# rplQ – Large ribosomal subunit protein bL17, Francisella tularensis [A0Q4K9]

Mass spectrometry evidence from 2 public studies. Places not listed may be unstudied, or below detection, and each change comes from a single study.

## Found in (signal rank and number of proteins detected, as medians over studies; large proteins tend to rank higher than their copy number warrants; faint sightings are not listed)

* cultured cells; rank 37 of 1300 (1 study)

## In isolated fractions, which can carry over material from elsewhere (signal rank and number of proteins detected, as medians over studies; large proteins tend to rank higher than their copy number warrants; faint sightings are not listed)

* cultured cells, membranes; rank 25 of 1100 (1 study)

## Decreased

* lpxD1 null mutant vs wild type, both at 21 °C — membrane-enriched fraction of Francisella tularensis subsp. novicida U112 cultures — 1.8× (n=3)
* lpxD1 null mutant vs wild type, both at 25 °C — membrane-enriched fraction of Francisella tularensis subsp. novicida U112 cultures — 1.7× (n=3)